## SH3PXD2A SH3 and PX domain-containing protein 2A, Homo sapiens (entries 1 to 169 of 338)

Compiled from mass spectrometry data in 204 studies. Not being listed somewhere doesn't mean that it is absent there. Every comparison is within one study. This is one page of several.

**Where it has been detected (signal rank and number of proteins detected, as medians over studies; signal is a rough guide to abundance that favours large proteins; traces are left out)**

- gastric tumor tissue immune cells | #48 of 1600 (1 study)
- urothelial cells | #460 of 7500 (1 study)
- urothelial cells (Homo sapiens with BK polyomavirus) | #530 of 7500 (1 study)
- MEL202 R625G-DEG cells | #1100 of 7900 (1 study)
- HEK293T cells (Homo sapiens with Severe acute respiratory syndrome coronavirus 2) | #1000 of 5200 (1 study)
- prefrontal cortex | #1600 of 8500 (1 study)
- COR-L24 cells | #1600 of 8500 (1 study)
- blood platelets | #1200 of 3700 (2 studies, 830 to 1600)
- foreskin fibroblasts | #1800 of 7200 (1 study)
- kidney tubular epithelial cells | #2100 of 9200 (1 study)
- osteoblasts | #1900 of 7100 (1 study)
- bronchial epithelial cells | #1800 of 5500 (1 study)
- blood serum | #880 of 1300 (1 study)
- bone marrow mesenchymal stem cells | #2000 of 7100 (1 study)
- bronchial epithelial cells (Homo sapiens with Severe acute respiratory syndrome coronavirus 2) | #1800 of 5400 (1 study)
- MD55A3 cells | #2200 of 7700 (1 study)
- BeWo b30 cells | #1500 of 3300 (1 study)
- skin fibroblasts | #2100 of 6500 (2 studies, 1700 to 2600)
- giant cell tumor of bone cells | #2200 of 7000 (1 study)
- bone marrow mesenchymal stromal cells | #2000 of 5800 (1 study)
- bronchial epithelial cells (Homo sapiens with Severe acute respiratory syndrome-related coronavirus) | #2000 of 5400 (1 study)
- osteosarcoma cells | #2300 of 7100 (1 study)
- N/TERT-1 keratinocytes | #2300 of 6900 (1 study)
- HFFF2 cells | #2300 of 6700 (1 study)
- renal proximal tubular epithelial cells | #2500 of 7500 (1 study)
- THP-1 macrophages (Homo sapiens with Vaccinia virus) | #2400 of 7200 (1 study)
- fibroblasts | #2400 of 7000 (2 studies, 1600 to 3300)
- NCI-H929 cells | #2700 of 8500 (1 study)
- lentoid bodies | #2800 of 8700 (1 study)
- renal proximal tubular epithelial cells (Homo sapiens with BK polyomavirus) | #2600 of 7500 (1 study)
- MAST109 cells | #2900 of 8700 (1 study)
- myoblasts (Homo sapiens with Zika virus) | #1800 of 3300 (1 study)
- OKF6/TERT1 cells | #2000 of 4100 (1 study)
- myoblasts | #1900 of 3400 (1 study)
- midbrain organoids | #2500 of 6300 (1 study)
- platelets | #1900 of 3500 (3 studies, 1100 to 1900)
- adipocytes | #1800 of 3000 (1 study)
- aortic smooth muscle cells | #2300 of 5300 (1 study)
- coronary artery smooth muscle cells | #2000 of 3800 (1 study)
- BJ-5ta cells | #2700 of 6400 (1 study)
- placenta | #1700 of 2500 (1 study)
- HFFF-TERT fibroblasts | #2800 of 6900 (2 studies, 2000 to 3600)
- JJN-3 cells | #3100 of 8400 (1 study)
- HFFF-TERT fibroblasts (Homo sapiens with Vaccinia virus) | #2800 of 6900 (2 studies, 2200 to 3500)
- K029A cells | #2800 of 6600 (1 study)
- HFFF-TERT fibroblasts (Homo sapiens with Human betaherpesvirus 5) | #2900 of 7000 (2 studies, 2500 to 3300)
- HFFF-TERT fibroblasts (Homo sapiens with human cytomegalovirus) | #2700 of 5800 (1 study)
- fibroblasts (Homo sapiens with Human betaherpesvirus 5) | #3000 of 6900 (1 study)
- fibroblasts (Homo sapiens with human cytomegalovirus) | #2900 of 6600 (1 study)
- MRC-5 cells (Homo sapiens with Simian adenovirus Y25 with Severe acute respiratory syndrome coronavirus 2) | #2800 of 5900 (1 study)
- SH-SY5Y cells | #3400 of 8700 (7 studies, 2500 to 5800)
- HCC1937 cells | #2300 of 4100 (1 study)
- MRC-5 cells | #2800 of 5900 (1 study)
- keratinocytes | #2300 of 3800 (3 studies, 1800 to 2300)
- KCNR cells | #3600 of 8700 (1 study)
- fibroblasts (Homo sapiens with Murine respirovirus) | #3300 of 7300 (1 study)
- SCC13 cells | #2500 of 4400 (1 study)
- trophectoderm-like cells | #3600 of 8600 (1 study)
- mature monocyte-derived dendritic cells | #2500 of 3800 (1 study)
- HFFF2 cells (Homo sapiens with Human betaherpesvirus 5) | #3300 of 6800 (1 study)
- HEK293T cells | #3600 of 8000 (6 studies, 1100 to 6200)
- mesangial cells | #3400 of 6800 (1 study)
- iPSC-derived microglia | #3300 of 6700 (2 studies, 2000 to 4600)
- hippocampus | #2700 of 4200 (3 studies, 2000 to 3600)
- N/TERT keratinocytes | #2800 of 4700 (1 study)
- HaCaT cells (Homo sapiens with Human alphaherpesvirus 1) | #3100 of 5800 (1 study)
- BT-549 cells | #3500 of 7200 (2 studies, 2300 to 4800)
- brain | #3000 of 5100 (1 study)
- mesenchymal stem cells | #3500 of 6900 (2 studies, 1800 to 5200)
- cerebral organoids | #3500 of 6900 (2 studies, 2900 to 4200)
- A375 cells | #3400 of 6100 (11 studies, middle half 2000 to 3600)
- perirhinal cortex | #3100 of 4900 (1 study)
- induced neurons | #3800 of 7600 (3 studies, 2100 to 4600)
- 1BR3-hTERT cells | #3800 of 7400 (1 study)
- MDA-MB-231 cells | #3600 of 6700 (6 studies, 1800 to 5400)
- temporal cortex | #3100 of 4800 (2 studies, 2700 to 3600)
- embryonic stem cells | #4400 of 9300 (2 studies, 3700 to 5100)
- WM239A cells | #3900 of 7200 (1 study)
- dermal fibroblasts | #3500 of 5900 (5 studies, 2600 to 5000)
- MCF10A cells | #3900 of 7200 (3 studies, 3200 to 5200)
- iPSC-derived macrophages | #3900 of 7200 (2 studies, 2900 to 4900)
- colon organoids | #4000 of 7400 (1 study)
- hepatic stellate cells | #3800 of 6400 (1 study)
- HepG2 cells | #4200 of 7900 (6 studies, 3700 to 6100)
- lung tumor | #4000 of 6800 (2 studies, 3600 to 4300)
- transplanted colon organoids | #4000 of 6700 (1 study)
- HCT116 cells | #4800 of 9900 (2 studies, 3500 to 6100)
- iPSC-derived neurons | #4200 of 7500 (2 studies, 4000 to 4400)
- colon goblet cells | #4000 of 6800 (1 study)
- SEM cells | #4400 of 8100 (1 study)
- medulloblastoma | #4500 of 8200 (1 study)
- medulloblastoma tumor | #4500 of 8300 (1 study)
- DKFZ-BT66 cells | #3800 of 5700 (1 study)
- CA1 region of hippocampus | #3700 of 5300 (1 study)
- embryoid bodies | #4800 of 9000 (1 study)
- U2OS cells | #4600 of 8000 (4 studies, 3000 to 6900)
- intestinal epithelial cell monolayers | #3800 of 5500 (1 study)
- TIG-3 cells | #4300 of 6700 (1 study)
- DKFZ-BT40 cells | #3900 of 5600 (1 study)
- LM2 cells | #4500 of 7400 (1 study)
- LS180 cells | #5500 of 11000 (1 study)
- Mast97 cells | #5000 of 8700 (1 study)
- head and neck squamous cell carcinoma tumor | #5100 of 9200 (1 study)
- MelJuSo cells | #4400 of 6700 (1 study)
- choroid plexus organoids | #4300 of 6300 (1 study)
- T-REx-293 cells | #5100 of 8900 (1 study)
- metastatic pancreatic ductal adenocarcinoma tumor | #4500 of 7000 (1 study)
- HaCaT cells | #4800 of 7700 (2 studies, 3000 to 6500)
- BE(2)-C cells | #4800 of 7400 (1 study)
- Ewing sarcoma cells | #4700 of 7300 (1 study)
- cholangiocytes | #4900 of 7500 (1 study)
- PSN1 cells | #5400 of 8900 (1 study)
- HT-1080 cells | #5400 of 8900 (1 study)
- hippocampal graft (Homo sapiens with Mus musculus) | #5000 of 7600 (1 study)
- SK-MEL-147 cells | #5400 of 8000 (1 study)
- lung endothelial cells | #5500 of 8500 (1 study)
- 1321N1 cells | #6300 of 11000 (1 study)
- lung | #6000 of 9800 (2 studies)
- iPSC-derived neural cells | #5600 of 8300 (1 study)
- cardiac endothelial cells | #5600 of 8400 (1 study)
- kidney endothelial cells | #5700 of 8500 (1 study)
- Huh7 cells | #6300 of 10000 (2 studies, 5800 to 6800)
- HEK293 cells | #5800 of 8700 (5 studies, 2700 to 7400)
- Merkel cell carcinoma xenograft tumor (Homo sapiens with Mus musculus) | #6500 of 11000 (1 study)
- SK-MEL-28 cells | #6800 of 11000 (1 study)
- colorectal tumor | #6600 of 10000 (1 study)

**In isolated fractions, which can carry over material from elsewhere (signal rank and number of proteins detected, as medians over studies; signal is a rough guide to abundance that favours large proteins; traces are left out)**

- fibroblasts, organelles (Homo sapiens with Murine respirovirus) | #1000 of 6700 (1 study)
- fibroblasts, organelles | #1100 of 6700 (1 study)
- engineered vascular tissue, ECM-enriched extract (guanidine) | #1300 of 7800 (1 study)
- fibroblasts, cytosol | #1300 of 6100 (1 study)
- fibroblasts, cytosol (Homo sapiens with Murine respirovirus) | #1300 of 5900 (1 study)
- angular gyrus, sarkosyl-insoluble fraction | #1500 of 7500 (1 study)
- engineered vascular tissue, soluble extract | #1900 of 8100 (1 study)

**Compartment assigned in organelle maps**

- cytosol, including cytoskeleton | HCC827 cells, NCI-H322 cells
- ribosome and other large protein complexes | A549 cells
- ribosome and protein complexes | A549 cells

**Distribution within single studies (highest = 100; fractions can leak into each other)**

- thyroid cancer cells 100, bone cancer cell lines 61, central nervous system cancer cell lines 57, skin cancer cell lines 55, down to prostate cancer cell lines 17
- HCC1569 cells 100, HCC1187 cells 58, BT-549 cells 47, HCC1937 cells 28, down to MCF7 cells 15
- HCC1419 cells 100, CAL-51 cells 97, HCC1143 cells 89, MDA-MB-157 cells 62, down to T47D cells 21
- BT-549 cells 100, MDA-MB-231 cells 58, HCC2157 cells 49, HCC1937 cells 45, down to HCC1599 cells 24
- foreskin fibroblasts 100, induced pluripotent stem cells 17, embryoid bodies 17
- foreskin fibroblasts 100, embryoid bodies 38, embryonic stem cells 32
- foreskin fibroblasts 100, embryoid bodies 38, embryonic stem cells 29
- COG-LL-402h cells 100, COG-LL-319h cells 64, MHH-CALL-3 cells 63, COG-LL-394h cells 61, down to MOLT-13 cells 10
- COR-L24 cells 100, KYSE-270 cells 2, TT cells 1, SU.86.86 cells 1
- CAL-33 cells 100, HEK293T cells 35, SK-N-AS cells 26, Jurkat cells 18
- gastric tumor stroma 100, gastric tumor tissue 39, gastric tumor tissue immune cells 30

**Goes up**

- LPS (24 h) vs untreated, in differentiated polarized monolayers of human ARPE-19 cells: 1.5x (n=3)
- differentiated cells vs stem cells, in differentiated epithelial cells of human colon organoids grown in vitro vs stem cells of human colon organoids grown in vitro: 1.9x (n=3)
- cortical organoids (IDMA medium) vs undifferentiated iPSCs, in 10-week cortical organoids differentiated from human induced pluripotent stem cells vs human induced pluripotent stem cells (UCLiOO017-A-1 line): quantified only in IDMA organoid (n=3)
- cortical organoids (BrainPhys medium) vs undifferentiated iPSCs, in 10-week cortical organoids differentiated from human induced pluripotent stem cells vs human induced pluripotent stem cells (UCLiOO017-A-1 line): quantified only in BrainPhys organoid (n=3)
- Torin plus CK2 inhibitor vs Torin alone, in cultured human cells (FamC set): 1.7x (n=4)
- Torin plus CK2 inhibitor vs Torin alone, in cultured human cells (FamB set): 1.5x (n=4)
- 14 days of differentiation (PBS) vs undifferentiated, in human neural stem cells differentiated in culture for 14 days vs human neural stem cells in culture: 3x (n=3)
- chronic heat stress 39 °C for 1 day vs 37 °C, wild type, in human HEK293T cells: 1.5x (n=3)
- MG132 (from 2 h after infection) vs no MG132, in vaccinia virus infection at 12 h, in human HFFF-TERT fibroblasts: 1.4x (n=3)
- Ngn2-induced neurons (18 days) vs hiPSCs, in human hiPSC-derived Ngn2-induced neurons vs human hiPSCs: 10x (n=2)
- day 2 vs day 0 of neuronal differentiation, in H9 human embryonic stem cells differentiating into induced neurons by NGN2 induction: 1.3x (n=2)
- day 4 vs day 0 of neuronal differentiation, in H9 human embryonic stem cells differentiating into induced neurons by NGN2 induction: 1.4x (n=2)
- day 6 vs day 0 of neuronal differentiation, in H9 human embryonic stem cells differentiating into induced neurons by NGN2 induction: 1.7x (n=2)
- day 8 vs day 0 of neuronal differentiation, in H9 human embryonic stem cells differentiating into induced neurons by NGN2 induction: 1.6x (n=2); this study has 2 more such comparisons
- day 7 of neuronal induction vs undifferentiated iPSCs, in human iPSC-derived cells carrying doxycycline-inducible NGN2, cultured feeder-free: 7.1x (n=3)
- day 14 of neuronal induction vs undifferentiated iPSCs, in human iPSC-derived cells carrying doxycycline-inducible NGN2, cultured feeder-free: 5.5x (n=3)
- day 60 vs day 5 of maturation, wild type, in human iPSC-derived cardiomyocytes: 6.1x (n=3)
- day 17 of differentiation vs day 0, in human induced pluripotent stem cells differentiated into keratinocytes in culture: 3.3x (n=5)
- passage 0 vs day 17 of differentiation, in human induced pluripotent stem cells differentiated into keratinocytes in culture: 2.5x (n=5)
- day 3 of neuronal differentiation vs undifferentiated iPSCs, in human KOLF2.1J iPSCs differentiated into neurons in culture: 2x (n=5)
- day 7 of neuronal differentiation vs undifferentiated iPSCs, in human KOLF2.1J iPSCs differentiated into neurons in culture: 6.4x (n=5)
- day 10 of neuronal differentiation vs undifferentiated iPSCs, in human KOLF2.1J iPSCs differentiated into neurons in culture: 9.7x (n=5)